## Tb927.3.5050 (60S ribosomal protein L4) in Trypanosoma brucei

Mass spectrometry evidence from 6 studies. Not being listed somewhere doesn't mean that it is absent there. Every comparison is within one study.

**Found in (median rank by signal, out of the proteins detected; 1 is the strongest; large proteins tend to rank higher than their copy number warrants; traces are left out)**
- bloodstream form [rank 41 of 3900 (1 study)]
- cultured cells [rank 67 of 3700 (4 studies, 17 to 91)]

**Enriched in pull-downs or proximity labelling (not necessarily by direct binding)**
- CMGC kinase-TurboID vs parental cells without TurboID, in streptavidin pull-downs from procyclic Trypanosoma brucei cells: quantified only in CMGC kinase bait (n=3)